**Slc14a1 – Urea transporter 1 in Rattus norvegicus**

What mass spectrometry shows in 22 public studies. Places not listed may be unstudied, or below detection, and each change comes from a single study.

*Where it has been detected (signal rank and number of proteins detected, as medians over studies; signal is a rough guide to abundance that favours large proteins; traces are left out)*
* blood — #56 of 1400 (1 study)
* spinal cord — #1200 of 5500 (4 studies, 500 to 2600)
* lateral septum — #1600 of 3800 (1 study)
* cerebellar white matter — #1800 of 4900 (1 study)
* brain — #1500 of 2800 (3 studies, 1400 to 2500)
* trigeminal ganglion — #2100 of 4800 (1 study)
* nucleus accumbens — #2600 of 5900 (2 studies, 2200 to 3000)
* medial amygdala — #2400 of 4500 (1 study)
* cerebellum molecular layer — #2700 of 5100 (1 study)
* hippocampus — #2800 of 5200 (6 studies, 1600 to 4200)
* frontal cortex — #3100 of 5800 (2 studies, 2200 to 3900)

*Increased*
* NHE6 knockout vs wild type [hippocampus of young (1.5-month-old) male rats]: 1.5-fold (n=7)
* NHE6 knockout vs wild type [hippocampus of 8.5-month-old male rats]: 1.7-fold (n=7)
* 3 h after oleic acid vs before treatment [lung tissue of rats]: 1.9-fold (n=3)
* cryoapplication spinal cord injury site vs intact (15 h) [spinal cord of adult Sprague-Dawley rats]: 1.6-fold (n=2)

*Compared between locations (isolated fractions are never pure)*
* liver vs brain [Rattus norvegicus]: quantified only in brain (n=8, technical repeats)